Sus scrofa STAT2, Signal transducer and activator of transcription 2 [O02799]

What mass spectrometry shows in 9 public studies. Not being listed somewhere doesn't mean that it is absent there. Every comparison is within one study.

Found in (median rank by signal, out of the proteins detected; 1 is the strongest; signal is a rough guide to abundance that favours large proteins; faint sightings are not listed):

- pituitary gland — rank 1700 of 6400 (1 study)
- stomach fundus — rank 1100 of 2400 (1 study)
- liver — rank 1700 of 5600 (1 study)
- proximal colon — rank 1900 of 3500 (1 study)
- jejunum — rank 1900 of 3500 (1 study)
- pancreas — rank 2600 of 6500 (2 studies, 2500 to 2800)
- duodenum — rank 2000 of 3500 (1 study)
- lung — rank 2900 of 6100 (1 study)
- lung — rank 2800 of 4600 (1 study)
- endometrium — rank 3200 of 5100 (1 study)
- pancreatic ductal organoids — rank 5000 of 8300 (1 study)